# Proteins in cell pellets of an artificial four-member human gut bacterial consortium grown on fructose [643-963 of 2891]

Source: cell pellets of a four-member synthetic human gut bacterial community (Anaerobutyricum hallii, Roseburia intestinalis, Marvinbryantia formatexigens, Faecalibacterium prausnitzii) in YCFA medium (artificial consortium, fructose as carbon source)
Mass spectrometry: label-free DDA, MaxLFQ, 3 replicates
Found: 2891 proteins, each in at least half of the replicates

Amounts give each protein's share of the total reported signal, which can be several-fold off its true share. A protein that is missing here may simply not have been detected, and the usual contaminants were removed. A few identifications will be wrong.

id	description	matched_species	share (ppm)	seen_in
WP_005931857.1	50S ribosomal protein L9	Faecalibacterium prausnitzii	230	3/3
WP_006858395.1	DUF975 family protein	Roseburia intestinalis	230	3/3
WP_006856249.1	cation-transporting P-type ATPase		230	3/3
EET61656.1	FAD binding domain protein	Marvinbryantia formatexigens	230	3/3
WP_006858947.1	chemotaxis protein CheW	Roseburia intestinalis	230	3/3
EET60714.1	ethanolamine ammonia-lyase, light subunit	Marvinbryantia formatexigens	230	3/3
WP_035394699.1	ROK family glucokinase	Faecalibacterium prausnitzii	230	3/3
WP_006856689.1	dTDP-4-dehydrorhamnose 3,5-epimerase	Roseburia intestinalis	230	3/3
WP_035394613.1	response regulator transcription factor	Faecalibacterium prausnitzii	230	3/3
WP_005931919.1	hypothetical protein	Faecalibacterium prausnitzii	230	3/3
WP_005932710.1	C1 family peptidase	Faecalibacterium prausnitzii	230	3/3
WP_006858688.1	transketolase	Roseburia intestinalis	230	3/3
WP_006855146.1	glutamine-hydrolyzing GMP synthase	Roseburia intestinalis	230	3/3
WP_006855913.1	glycosyltransferase family 2 protein	Roseburia intestinalis	230	3/3
WP_005929611.1	histidine phosphatase family protein	Faecalibacterium prausnitzii	230	3/3
WP_006855186.1	virion core protein	Roseburia intestinalis	230	3/3
WP_006857485.1	flagellar basal body-associated FliL family protein	Roseburia intestinalis	230	2/3
EET60821.1	hypothetical protein BRYFOR_07284	Marvinbryantia formatexigens	230	3/3
WP_035393842.1	ABC transporter ATP-binding protein	Faecalibacterium prausnitzii	220	3/3
WP_005929342.1	sigma-70 family RNA polymerase sigma factor	Faecalibacterium prausnitzii	220	3/3
WP_005934385.1	YlbF family regulator	Faecalibacterium prausnitzii	220	3/3
WP_015559942.1	tryptophan--tRNA ligase	Roseburia intestinalis	220	3/3
WP_006856629.1	alpha-galactosidase	Roseburia intestinalis	220	3/3
WP_005930010.1	elongation factor 4	Faecalibacterium prausnitzii	220	3/3
EET58235.1	translation elongation factor P	Marvinbryantia formatexigens	220	3/3
WP_006858217.1	ATP-dependent protease ATP-binding subunit ClpX	Roseburia intestinalis	220	3/3
WP_006858550.1	phosphoribosylaminoimidazolecarboxamide formyltransferase	Roseburia intestinalis	220	3/3
WP_044999178.1	alpha/beta fold hydrolase	Roseburia intestinalis	220	3/3
WP_035395010.1	DegV family protein	Faecalibacterium prausnitzii	220	3/3
WP_050762818.1	amino acid ABC transporter ATP-binding protein	Faecalibacterium prausnitzii	220	3/3
WP_005928748.1	thioesterase family protein	Faecalibacterium prausnitzii	220	3/3
WP_044998651.1	glucuronate isomerase	Roseburia intestinalis	220	3/3
EET60106.1	ribosomal protein L2	Marvinbryantia formatexigens	220	3/3
WP_005350609.1	triose-phosphate isomerase		220	3/3
EET58420.1	Transketolase, pyridine binding domain protein	Marvinbryantia formatexigens	220	3/3
WP_006858095.1	L-ribulose-5-phosphate 4-epimerase	Roseburia intestinalis	220	3/3
WP_005935208.1	23S rRNA (guanosine(2251)-2'-O)-methyltransferase RlmB	Faecalibacterium prausnitzii	220	3/3
EET62612.1	cold-shock DNA-binding domain protein	Marvinbryantia formatexigens	220	3/3
WP_035394827.1	rubrerythrin family protein	Faecalibacterium prausnitzii	220	3/3
WP_096241302.1	propanediol/glycerol family dehydratase medium subunit	Anaerobutyricum hallii	220	3/3
WP_005930305.1	1,4-alpha-glucan branching protein GlgB	Faecalibacterium prausnitzii	220	3/3
WP_006856634.1	50S ribosomal protein L9	Roseburia intestinalis	220	3/3
WP_035393563.1	sulfide/dihydroorotate dehydrogenase-like FAD/NAD-binding protein	Faecalibacterium prausnitzii	220	3/3
WP_005930023.1	phosphoglucosamine mutase	Faecalibacterium prausnitzii	210	3/3
WP_005932189.1	5-(carboxyamino)imidazole ribonucleotide mutase	Faecalibacterium prausnitzii	210	3/3
EET60622.1	ribosomal protein S9	Marvinbryantia formatexigens	210	3/3
WP_005930497.1	UDP-glucose--hexose-1-phosphate uridylyltransferase	Faecalibacterium prausnitzii	210	3/3
WP_005931440.1	gluconate 5-dehydrogenase	Faecalibacterium prausnitzii	210	3/3
WP_005935533.1	ribonuclease III	Faecalibacterium prausnitzii	210	3/3
WP_021907012.1	O-acetylhomoserine aminocarboxypropyltransferase/cysteine synthase		210	3/3
WP_005933383.1	histidine triad nucleotide-binding protein	Faecalibacterium prausnitzii	210	3/3
WP_022113026.1	RnfABCDGE type electron transport complex subunit D	Roseburia intestinalis	210	3/3
WP_006858213.1	pyruvate kinase	Roseburia intestinalis	210	3/3
WP_005931869.1	ribonuclease J	Faecalibacterium prausnitzii	210	3/3
WP_005934937.1	redox-sensing transcriptional repressor Rex	Faecalibacterium prausnitzii	210	3/3
WP_006857025.1	HAMP domain-containing protein	Roseburia intestinalis	210	3/3
WP_005932320.1	YhcH/YjgK/YiaL family protein	Faecalibacterium prausnitzii	210	3/3
WP_005931764.1	bifunctional phosphopantothenoylcysteine decarboxylase/phosphopantothenate--cysteine ligase CoaBC	Faecalibacterium prausnitzii	210	2/3
EET60556.1	DNA-binding protein HU	Marvinbryantia formatexigens	210	3/3
WP_005931794.1	transporter substrate-binding domain-containing protein	Faecalibacterium prausnitzii	210	3/3
WP_006856423.1	oleate hydratase	Roseburia intestinalis	210	3/3
WP_134523362.1	PTS transporter subunit EIIC	Roseburia intestinalis	210	3/3
WP_006855518.1	Hsp33 family molecular chaperone HslO	Roseburia intestinalis	210	3/3
WP_005930383.1	NADPH-dependent glutamate synthase	Faecalibacterium prausnitzii	210	3/3
WP_006858773.1	UDP-N-acetylglucosamine pyrophosphorylase	Roseburia intestinalis	210	3/3
WP_005928271.1	30S ribosomal protein S21		210	3/3
WP_006857364.1	flagellin		210	3/3
WP_006858336.1	cytidylate kinase-like family protein	Roseburia intestinalis	210	3/3
WP_118592161.1	methyl-accepting chemotaxis protein	Roseburia intestinalis	210	3/3
WP_006856308.1	phospho-sugar mutase	Roseburia intestinalis	210	3/3
WP_005933084.1	F0F1 ATP synthase subunit B	Faecalibacterium prausnitzii	210	3/3
WP_022113087.1	N-acetyl sugar amidotransferase	Roseburia intestinalis	210	3/3
WP_098923798.1	ATP synthase F1 subunit gamma	Faecalibacterium prausnitzii	210	3/3
EET60114.1	ribosomal protein L24	Marvinbryantia formatexigens	210	3/3
WP_006856451.1	protein translocase subunit SecDF	Roseburia intestinalis	210	3/3
WP_006858153.1	phosphoribosylaminoimidazolesuccinocarboxamide synthase	Roseburia intestinalis	210	3/3
WP_006856154.1	DegV family protein	Roseburia intestinalis	200	3/3
WP_022113335.1	methionine adenosyltransferase	Roseburia intestinalis	200	3/3
WP_005932200.1	phosphoribosylamine--glycine ligase	Faecalibacterium prausnitzii	200	3/3
WP_006858302.1	formate--tetrahydrofolate ligase	Roseburia intestinalis	200	3/3
CS5B02G481100.1			200	3/3
WP_044999248.1	BMP family ABC transporter substrate-binding protein	Roseburia intestinalis	200	3/3
WP_097773091.1	DNA polymerase III subunit beta	Faecalibacterium prausnitzii	200	3/3
EET60930.1	hemerythrin HHE cation binding domain protein	Marvinbryantia formatexigens	200	3/3
EET62158.1	S1 RNA binding domain protein	Marvinbryantia formatexigens	200	3/3
WP_005932877.1	Hsp33 family molecular chaperone HslO	Faecalibacterium prausnitzii	200	3/3
EET58798.1	2-dehydro-3-deoxyphosphogluconate aldolase/4-hydroxy-2-oxoglutarate aldolase	Marvinbryantia formatexigens	200	3/3
EET58206.1	polyribonucleotide nucleotidyltransferase	Marvinbryantia formatexigens	200	3/3
WP_006857858.1	50S ribosomal protein L24		200	3/3
EET60699.1	ethanolamine utilization protein EutQ	Marvinbryantia formatexigens	200	3/3
WP_005929718.1	hypothetical protein	Faecalibacterium prausnitzii	200	3/3
EET60113.1	ribosomal protein L14	Marvinbryantia formatexigens	200	3/3
EET60933.1	aspartate-semialdehyde dehydrogenase	Marvinbryantia formatexigens	200	3/3
WP_005931574.1	sugar ABC transporter ATP-binding protein	Faecalibacterium prausnitzii	200	3/3
WP_044999298.1	chemotaxis protein	Roseburia intestinalis	200	3/3
WP_005932968.1	saccharopine dehydrogenase family protein	Faecalibacterium prausnitzii	200	3/3
WP_006857934.1	S-ribosylhomocysteine lyase	Roseburia intestinalis	200	3/3
WP_006856662.1	NAD-dependent epimerase/dehydratase family protein		200	3/3
EET62363.1	co-chaperonin GroES	Marvinbryantia formatexigens	200	3/3
WP_035394396.1	diaminopimelate decarboxylase	Faecalibacterium prausnitzii	200	3/3
WP_006858323.1	rod shape-determining protein	Roseburia intestinalis	200	3/3
EET58657.1	NLPA lipoprotein	Marvinbryantia formatexigens	200	3/3
WP_006856073.1	histidinol dehydrogenase	Roseburia intestinalis	200	3/3
EET62834.1	methylenetetrahydrofolate reductase (NAD(P)H)	Marvinbryantia formatexigens	200	3/3
WP_005932709.1	hypothetical protein	Faecalibacterium prausnitzii	200	3/3
WP_015559782.1	GDP-L-fucose synthase	Roseburia intestinalis	190	3/3
WP_096239235.1	FGGY-family carbohydrate kinase		190	3/3
EET58195.1	dihydrolipoamide acetyltransferase domain protein, partial	Marvinbryantia formatexigens	190	3/3
EET61442.1	ABC transporter, substrate-binding protein, family 5	Marvinbryantia formatexigens	190	3/3
EET61547.1	AICARFT/IMPCHase bienzyme	Marvinbryantia formatexigens	190	3/3
EET60628.1	formate/nitrite transporter	Marvinbryantia formatexigens	190	3/3
WP_006857048.1	ABC transporter ATP-binding protein		190	3/3
WP_005931783.1	putative lipase/acylhydrolase	Faecalibacterium prausnitzii	190	3/3
WP_005931904.1	molybdopterin-binding protein	Faecalibacterium prausnitzii	190	3/3
WP_035394461.1	cell division protein SepF	Faecalibacterium prausnitzii	190	3/3
WP_005929333.1	elongation factor G	Faecalibacterium prausnitzii	190	2/3
WP_006855633.1	beta-methylgalactoside transporter	Roseburia intestinalis	190	3/3
WP_006857483.1	flagellar motor switch phosphatase FliY	Roseburia intestinalis	190	3/3
WP_005934483.1	DUF1846 domain-containing protein	Faecalibacterium prausnitzii	190	3/3
WP_006856030.1	DAK2 domain-containing protein	Roseburia intestinalis	190	3/3
WP_005934856.1	glycosyltransferase family 2 protein	Faecalibacterium prausnitzii	190	3/3
WP_005932760.1	2Fe-2S iron-sulfur cluster binding domain-containing protein	Faecalibacterium prausnitzii	190	3/3
WP_006855789.1	aspartate--tRNA ligase	Roseburia intestinalis	190	3/3
WP_005931966.1	bifunctional 5,10-methylenetetrahydrofolate dehydrogenase/5,10-methenyltetrahydrofolate cyclohydrolase	Faecalibacterium prausnitzii	190	3/3
WP_006856970.1	FtsX-like permease family protein	Roseburia intestinalis	190	3/3
WP_005930991.1	thymidine phosphorylase	Faecalibacterium prausnitzii	190	3/3
WP_005928686.1	twin-arginine translocation signal domain-containing protein	Faecalibacterium prausnitzii	190	3/3
WP_005934863.1	energy-coupling factor transporter ATPase	Faecalibacterium prausnitzii	190	3/3
WP_005936545.1	hypothetical protein	Faecalibacterium prausnitzii	190	3/3
WP_005933369.1	alpha-hydroxy-acid oxidizing protein	Faecalibacterium prausnitzii	190	3/3
WP_096239902.1	elongation factor Ts		190	3/3
WP_005935175.1	DegV family protein	Faecalibacterium prausnitzii	190	3/3
WP_044999151.1	carbon starvation protein A	Roseburia intestinalis	190	3/3
WP_005934901.1	preprotein translocase subunit SecY	Faecalibacterium prausnitzii	190	3/3
WP_044998450.1	hydratase	Roseburia intestinalis	190	3/3
WP_118772939.1	GTP-binding protein	Roseburia intestinalis	190	3/3
WP_035394034.1	rRNA pseudouridine synthase	Faecalibacterium prausnitzii	190	3/3
WP_021907831.1	30S ribosomal protein S3		190	3/3
WP_005934712.1	tRNA (guanosine(46)-N7)-methyltransferase TrmB	Faecalibacterium prausnitzii	190	3/3
WP_005922674.1	hypothetical protein	Faecalibacterium prausnitzii	180	3/3
WP_096240551.1	chaperonin GroEL	Anaerobutyricum hallii	180	3/3
WP_006856402.1	D-alanine--D-alanine ligase	Roseburia intestinalis	180	3/3
WP_005934899.1	type I methionyl aminopeptidase	Faecalibacterium prausnitzii	180	3/3
WP_005930096.1	hypothetical protein	Faecalibacterium prausnitzii	180	3/3
WP_006856121.1	MBL fold metallo-hydrolase	Roseburia intestinalis	180	3/3
WP_035395062.1	metal-dependent transcriptional regulator	Faecalibacterium prausnitzii	180	3/3
WP_005929169.1	16S rRNA (guanine(527)-N(7))-methyltransferase RsmG	Faecalibacterium prausnitzii	180	3/3
WP_005930117.1	Cof-type HAD-IIB family hydrolase	Faecalibacterium prausnitzii	180	3/3
WP_006855917.1	DJ-1/PfpI family protein	Roseburia intestinalis	180	3/3
WP_006856943.1	serine hydrolase	Roseburia intestinalis	180	3/3
WP_006858060.1	translation initiation factor IF-2	Roseburia intestinalis	180	3/3
WP_006857823.1	co-chaperone GroES		180	3/3
WP_006855399.1	methyl-accepting chemotaxis protein	Roseburia intestinalis	180	3/3
WP_005930233.1	membrane dipeptidase	Faecalibacterium prausnitzii	180	3/3
EET60072.1	UDP-glucose 4-epimerase	Marvinbryantia formatexigens	180	3/3
WP_035393685.1	D-alanine--D-alanine ligase	Faecalibacterium prausnitzii	180	3/3
WP_134523057.1	carbohydrate ABC transporter substrate-binding protein	Roseburia intestinalis	180	3/3
WP_134523062.1	isoleucine--tRNA ligase	Roseburia intestinalis	180	3/3
WP_035393488.1	thioredoxin, partial	Faecalibacterium prausnitzii	180	3/3
WP_005932193.1	phosphoribosylformylglycinamidine cyclo-ligase	Faecalibacterium prausnitzii	180	3/3
WP_044998777.1	DegV family protein	Roseburia intestinalis	180	3/3
WP_005930131.1	SPFH domain-containing protein	Faecalibacterium prausnitzii	180	3/3
WP_006857776.1	ATP synthase F0 subunit C		180	3/3
WP_015559611.1	radical SAM protein	Roseburia intestinalis	180	3/3
WP_005929049.1	16S rRNA (cytidine(1402)-2'-O)-methyltransferase	Faecalibacterium prausnitzii	180	3/3
WP_015521135.1	ABC transporter ATP-binding protein	Roseburia intestinalis	180	3/3
WP_005932740.1	pantetheine-phosphate adenylyltransferase	Faecalibacterium prausnitzii	180	3/3
WP_005932970.1	polyamine aminopropyltransferase	Faecalibacterium prausnitzii	180	3/3
WP_005932687.1	guanylate kinase	Faecalibacterium prausnitzii	180	3/3
EET62078.1	hypothetical protein BRYFOR_05741	Marvinbryantia formatexigens	180	3/3
WP_006856418.1	carbohydrate ABC transporter substrate-binding protein	Roseburia intestinalis	180	3/3
WP_035394061.1	sulfurtransferase-like selenium metabolism protein YedF	Faecalibacterium prausnitzii	180	3/3
WP_099357184.1	tRNA preQ1(34) S-adenosylmethionine ribosyltransferase-isomerase QueA	Faecalibacterium prausnitzii	180	3/3
WP_005932908.1	formate--tetrahydrofolate ligase	Faecalibacterium prausnitzii	180	3/3
WP_006856056.1	DNA-directed RNA polymerase subunit omega	Roseburia intestinalis	180	3/3
WP_005934580.1	O-acetylhomoserine aminocarboxypropyltransferase/cysteine synthase	Faecalibacterium prausnitzii	170	3/3
WP_006858927.1	translation initiation factor IF-3	Roseburia intestinalis	170	3/3
WP_005936196.1	transporter substrate-binding domain-containing protein	Faecalibacterium prausnitzii	170	3/3
WP_006858709.1	cytidylate kinase	Roseburia intestinalis	170	3/3
WP_096239200.1	cysteine synthase A		170	2/3
WP_006857018.1	saccharopine dehydrogenase family protein	Roseburia intestinalis	170	3/3
WP_097786443.1	2-C-methyl-D-erythritol 2,4-cyclodiphosphate synthase	Faecalibacterium prausnitzii	170	3/3
WP_006858200.1	tetratricopeptide repeat protein	Roseburia intestinalis	170	3/3
WP_006855933.1	ABC transporter substrate-binding protein	Roseburia intestinalis	170	3/3
EET58969.1	ribosomal protein S7	Marvinbryantia formatexigens	170	3/3
EET60118.1	ribosomal protein L6	Marvinbryantia formatexigens	170	3/3
WP_015559910.1	IMP cyclohydrolase-like protein	Roseburia intestinalis	170	3/3
WP_035394393.1	di-trans,poly-cis-decaprenylcistransferase	Faecalibacterium prausnitzii	170	3/3
WP_006856246.1	toxic anion resistance protein	Roseburia intestinalis	170	3/3
WP_006857482.1	response regulator	Roseburia intestinalis	170	3/3
WP_096240224.1	GGGtGRT protein		170	3/3
WP_006859059.1	substrate-binding domain-containing protein	Roseburia intestinalis	170	3/3
EET58803.1	ribosome recycling factor	Marvinbryantia formatexigens	170	3/3
WP_006855346.1	D-2-hydroxyacid dehydrogenase	Roseburia intestinalis	170	3/3
WP_098924759.1	ABC transporter permease	Faecalibacterium prausnitzii	170	3/3
WP_005935149.1	FMN-binding protein	Faecalibacterium prausnitzii	170	3/3
WP_005934198.1	arginine repressor ArgR	Faecalibacterium prausnitzii	170	3/3
WP_044998981.1	translational GTPase TypA	Roseburia intestinalis	170	3/3
WP_005930392.1	PTS transporter subunit EIIA	Faecalibacterium prausnitzii	170	3/3
WP_005931366.1	ABC transporter substrate-binding protein	Faecalibacterium prausnitzii	170	3/3
WP_015520616.1	3-deoxy-7-phosphoheptulonate synthase	Roseburia intestinalis	170	3/3
WP_005933001.1	hypothetical protein	Faecalibacterium prausnitzii	170	3/3
WP_006856672.1	fibronectin type III domain protein	Roseburia intestinalis	170	3/3
WP_022112969.1	ribosome assembly RNA-binding protein YhbY	Roseburia intestinalis	170	3/3
WP_099357325.1	sodium ion-translocating decarboxylase subunit beta	Faecalibacterium prausnitzii	170	3/3
WP_021907072.1	aldehyde dehydrogenase EutE		170	3/3
WP_035393763.1	hypothetical protein	Faecalibacterium prausnitzii	170	3/3
WP_006858982.1	NAD(P)/FAD-dependent oxidoreductase	Roseburia intestinalis	170	3/3
EET60119.1	ribosomal protein L18	Marvinbryantia formatexigens	170	3/3
WP_035393994.1	adenylosuccinate lyase	Faecalibacterium prausnitzii	170	3/3
WP_006856617.1	30S ribosomal protein S18		170	3/3
WP_006855395.1	LCP family protein	Roseburia intestinalis	170	3/3
WP_005930202.1	RNA polymerase sigma factor	Faecalibacterium prausnitzii	170	3/3
WP_006859480.1	methyltransferase domain-containing protein		170	3/3
EET58896.1	R3H domain protein	Marvinbryantia formatexigens	170	3/3
WP_006856661.1	polysaccharide pyruvyl transferase family protein		170	3/3
WP_035393344.1	twin-arginine translocation signal domain-containing protein	Faecalibacterium prausnitzii	170	2/3
WP_006857771.1	F0F1 ATP synthase subunit beta		170	3/3
WP_006857779.1	fibronectin type III domain-containing protein	Roseburia intestinalis	170	3/3
WP_035393223.1	L-serine ammonia-lyase, iron-sulfur-dependent, subunit alpha	Faecalibacterium prausnitzii	170	3/3
EET59782.1	diaminopimelate dehydrogenase	Marvinbryantia formatexigens	170	3/3
WP_005934618.1	TIGR01440 family protein	Faecalibacterium prausnitzii	170	3/3
WP_096239028.1	pyruvate:ferredoxin (flavodoxin) oxidoreductase	Anaerobutyricum hallii	170	3/3
WP_147585142.1	aspartate kinase	Faecalibacterium prausnitzii	170	3/3
WP_005933440.1	MBL fold metallo-hydrolase	Faecalibacterium prausnitzii	170	3/3
WP_006855335.1	transcription elongation factor GreA	Roseburia intestinalis	160	3/3
WP_006856663.1	2-C-methyl-D-erythritol 4-phosphate cytidylyltransferase		160	3/3
WP_035394227.1	YicC family protein	Faecalibacterium prausnitzii	160	3/3
WP_005934719.1	RpiB/LacA/LacB family sugar-phosphate isomerase	Faecalibacterium prausnitzii	160	3/3
WP_006855194.1	CdaR family transcriptional regulator		160	3/3
WP_006855296.1	ketoacyl-ACP synthase III	Roseburia intestinalis	160	3/3
EET59925.1	rubredoxin	Marvinbryantia formatexigens	160	3/3
WP_006857631.1	recombinase RecA	Roseburia intestinalis	160	3/3
WP_005936542.1	valine--tRNA ligase	Faecalibacterium prausnitzii	160	3/3
WP_096241301.1	diol dehydratase small subunit	Anaerobutyricum hallii	160	3/3
EET61546.1	IMP cyclohydrolase-like protein	Marvinbryantia formatexigens	160	3/3
WP_005934709.1	4-alpha-glucanotransferase	Faecalibacterium prausnitzii	160	3/3
WP_005935200.1	folate family ECF transporter S component	Faecalibacterium prausnitzii	160	2/3
EET61949.1	ribosomal protein S2	Marvinbryantia formatexigens	160	3/3
WP_096240408.1	molecular chaperone DnaK		160	3/3
WP_005935024.1	hypothetical protein	Faecalibacterium prausnitzii	160	3/3
WP_134523385.1	ABC transporter substrate-binding protein	Roseburia intestinalis	160	3/3
EET58419.1	Transketolase, thiamine diphosphate binding domain protein	Marvinbryantia formatexigens	160	3/3
WP_005936154.1	FAD-dependent thymidylate synthase	Faecalibacterium prausnitzii	160	3/3
WP_022112858.1	ribonuclease Y		160	3/3
WP_005930172.1	hypothetical protein	Faecalibacterium prausnitzii	160	3/3
WP_005347549.1	50S ribosomal protein L18		160	3/3
WP_005931839.1	hypothetical protein	Faecalibacterium prausnitzii	160	3/3
WP_006859047.1	30S ribosomal protein S12		160	3/3
WP_082241365.1	motility protein A	Roseburia intestinalis	160	3/3
WP_006855400.1	threonine--tRNA ligase	Roseburia intestinalis	160	3/3
WP_005932693.1	peptide deformylase	Faecalibacterium prausnitzii	160	3/3
WP_006858657.1	redox-regulated ATPase YchF	Roseburia intestinalis	160	3/3
WP_006859074.1	deoxyuridine 5'-triphosphate nucleotidohydrolase yncF	Roseburia intestinalis	160	3/3
WP_005932883.1	signal recognition particle-docking protein FtsY	Faecalibacterium prausnitzii	160	3/3
WP_006856722.1	ABC transporter substrate-binding protein	Roseburia intestinalis	160	3/3
WP_006857498.1	flagellar motor switch protein FliG	Roseburia intestinalis	160	3/3
WP_035393208.1	acetylornithine/succinylornithine family transaminase	Faecalibacterium prausnitzii	160	3/3
WP_005934834.1	carbohydrate ABC transporter permease	Faecalibacterium prausnitzii	160	3/3
WP_035394994.1	hypothetical protein	Faecalibacterium prausnitzii	160	3/3
EET61676.1	carbon-monoxide dehydrogenase, catalytic subunit	Marvinbryantia formatexigens	160	3/3
WP_005929115.1	DNA topoisomerase (ATP-hydrolyzing) subunit B	Faecalibacterium prausnitzii	160	3/3
WP_006855264.1	F0F1 ATP synthase subunit B	Roseburia intestinalis	160	3/3
WP_005345699.1	50S ribosomal protein L11		150	3/3
EET61667.1	Formiminotransferase-cyclodeaminase	Marvinbryantia formatexigens	150	3/3
WP_134523226.1	alanine--tRNA ligase	Roseburia intestinalis	150	3/3
WP_005934826.1	NAD(P)/FAD-dependent oxidoreductase	Faecalibacterium prausnitzii	150	3/3
WP_006855887.1	transcriptional regulator	Roseburia intestinalis	150	3/3
WP_015520186.1	dihydroxy-acid dehydratase		150	3/3
WP_015521164.1	nucleotide sugar dehydrogenase	Roseburia intestinalis	150	3/3
WP_006855810.1	dihydroorotase	Roseburia intestinalis	150	3/3
WP_005930273.1	ATP synthase F1 subunit delta	Faecalibacterium prausnitzii	150	3/3
WP_006855174.1	phosphohydrolase	Roseburia intestinalis	150	3/3
WP_006856483.1	aldose 1-epimerase family protein		150	3/3
WP_096241128.1	50S ribosomal protein L3		150	2/3
WP_035393587.1	molecular chaperone HtpG	Faecalibacterium prausnitzii	150	3/3
WP_006855870.1	aminotransferase	Roseburia intestinalis	150	3/3
WP_005934643.1	twin-arginine translocase TatA/TatE family subunit	Faecalibacterium prausnitzii	150	3/3
WP_015559543.1	dTDP-4-dehydrorhamnose reductase	Roseburia intestinalis	150	3/3
WP_006858190.1	Hsp20/alpha crystallin family protein		150	3/3
WP_006855404.1	phosphonate ABC transporter ATP-binding protein		150	3/3
EET61610.1	ferredoxin--NADP+ reductase, subunit alpha	Marvinbryantia formatexigens	150	3/3
WP_005934864.1	energy-coupling factor transporter ATPase	Faecalibacterium prausnitzii	150	3/3
WP_134523298.1	sodium ion-translocating decarboxylase subunit beta	Roseburia intestinalis	150	3/3
WP_005933947.1		Faecalibacterium prausnitzii	150	3/3
WP_006855911.1	DUF3048 domain-containing protein	Roseburia intestinalis	150	3/3
WP_005934447.1	GntR family transcriptional regulator	Faecalibacterium prausnitzii	150	3/3
WP_006857643.1	SH3 domain-containing protein	Roseburia intestinalis	150	3/3
WP_015559928.1	amino acid ABC transporter ATP-binding protein	Roseburia intestinalis	150	3/3
WP_006856710.1	TIGR03905 family TSCPD domain-containing protein	Roseburia intestinalis	150	3/3
WP_044999472.1	UDPGP type 1 family protein	Roseburia intestinalis	150	3/3
WP_035394114.1	QueT transporter family protein	Faecalibacterium prausnitzii	150	3/3
WP_006856486.1	asparagine--tRNA ligase	Roseburia intestinalis	150	3/3
WP_005933138.1	30S ribosomal protein S15		150	3/3
EET59189.1	4Fe-4S binding domain protein	Marvinbryantia formatexigens	150	3/3
WP_005932816.1	ABC transporter ATP-binding protein	Faecalibacterium prausnitzii	150	3/3
WP_005931050.1	pyruvate kinase	Faecalibacterium prausnitzii	150	3/3
WP_005931873.1	hypothetical protein	Faecalibacterium prausnitzii	150	3/3
WP_006856981.1	chorismate synthase	Roseburia intestinalis	150	3/3
WP_005344625.1	30S ribosomal protein S4		150	3/3
WP_035394158.1	glycosidase	Faecalibacterium prausnitzii	150	3/3
WP_021907702.1	Fe-S cluster assembly scaffold protein NifU		150	3/3
WP_005929139.1	chromosomal replication initiator protein DnaA		150	3/3
EET61188.1	phosphoribosylaminoimidazolesuccinocarboxamide synthase	Marvinbryantia formatexigens	140	3/3
WP_005934209.1	4-hydroxy-tetrahydrodipicolinate reductase	Faecalibacterium prausnitzii	140	3/3
WP_006859631.1	methylenetetrahydrofolate reductase		140	3/3
WP_006858125.1	DUF4867 family protein	Roseburia intestinalis	140	3/3
WP_006858332.1	YggS family pyridoxal phosphate-dependent enzyme	Roseburia intestinalis	140	3/3
WP_006855809.1	dihydroorotate dehydrogenase electron transfer subunit	Roseburia intestinalis	140	3/3
WP_005932279.1	aldose 1-epimerase family protein	Faecalibacterium prausnitzii	140	3/3
WP_006858906.1	UMP kinase		140	3/3
WP_005931188.1	preprotein translocase subunit SecE	Faecalibacterium prausnitzii	140	2/3
WP_006857665.1	thiazole synthase	Roseburia intestinalis	140	3/3
WP_006856410.1	GatB/YqeY domain-containing protein		140	3/3
WP_005934249.1	sugar phosphate isomerase/epimerase	Faecalibacterium prausnitzii	140	3/3
WP_005928410.1	PDZ domain-containing protein	Faecalibacterium prausnitzii	140	3/3
WP_005922670.1	hypothetical protein	Faecalibacterium prausnitzii	140	3/3
EET61221.1	ABC transporter, solute-binding protein	Marvinbryantia formatexigens	140	3/3
WP_006856690.1	glucose-1-phosphate thymidylyltransferase RfbA	Roseburia intestinalis	140	3/3
WP_006858278.1	carbohydrate ABC transporter permease, partial	Roseburia intestinalis	140	3/3
WP_096240281.1	cysteine synthase A		140	3/3